# Bystin (Bysl), Rattus norvegicus

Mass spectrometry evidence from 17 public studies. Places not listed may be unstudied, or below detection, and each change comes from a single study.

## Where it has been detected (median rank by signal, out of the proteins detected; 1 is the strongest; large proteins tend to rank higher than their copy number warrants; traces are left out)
* heart primordium — no. 920 of 7200 (1 study)
* primitive heart tube — no. 1200 of 7100 (1 study)
* RCS cells — no. 940 of 3400 (1 study)
* PC12 cells — no. 1100 of 2900 (2 studies, 860 to 1300)
* R28 cells — no. 1500 of 4200 (1 study)
* INS-1 cells — no. 1800 of 5000 (1 study)
* INS-1E cells — no. 3000 of 10000 (1 study)
* INS-1 832/13 cells — no. 1700 of 3200 (1 study)
* astrocytes — no. 2300 of 3700 (1 study)
* bone marrow mesenchymal stromal cells — no. 3700 of 7300 (1 study)
* NR8383 cells — no. 3500 of 6000 (1 study)
* cultured neuronal cells — no. 3600 of 6300 (1 study)
* left atrium — no. 3500 of 5600 (1 study)
* right atrium — no. 3700 of 5700 (1 study)

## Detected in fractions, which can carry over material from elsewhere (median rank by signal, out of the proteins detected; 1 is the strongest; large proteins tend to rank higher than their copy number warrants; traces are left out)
* L6 myoblasts, membranes — no. 1600 of 6200 (1 study)
* INS-1E cells, cytoplasm — no. 1700 of 6800 (1 study)
* INS-1E cells, nucleus — no. 2100 of 9300 (1 study)

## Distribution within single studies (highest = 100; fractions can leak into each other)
* fractions of INS-1E cells: cytoplasm 100, nucleus 84, whole 45, membranes 31

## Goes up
* liver microsomal fraction of adult male Wistar rats | morphine (10 mg/kg daily, 10 days) vs saline control | 1.9× (n=3)
* lung tissue of rats | 24 h after oleic acid vs before treatment | 1.5× (n=3)

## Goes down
* angiotumoroids of primary rat breast tumor cells co-cultured with adipose-derived microvascular fragments in low-attachment culture vs spheroids of primary rat breast tumor cells grown in low-attachment culture | angiotumoroid (tumor cells plus microvascular fragments) vs tumor cell spheroid | 2.2× (n=4)
* angiotumoroids of primary rat breast tumor cells co-cultured with adipose-derived microvascular fragments in low-attachment culture vs spheroids of rat adipose-derived microvascular fragments grown in low-attachment culture | angiotumoroid (tumor cells plus microvascular fragments) vs microvascular fragment spheroid | 2.3× (n=4)

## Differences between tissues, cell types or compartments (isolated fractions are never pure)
* Rattus norvegicus INS-1E cells | cytoplasm vs total lysate | 1.6× higher (n=3)
* Rattus norvegicus INS-1E cells | membrane fraction vs total lysate | 1.7× lower (n=3)
* Rattus norvegicus INS-1E cells | nucleus vs total lysate | 1.8× higher (n=3)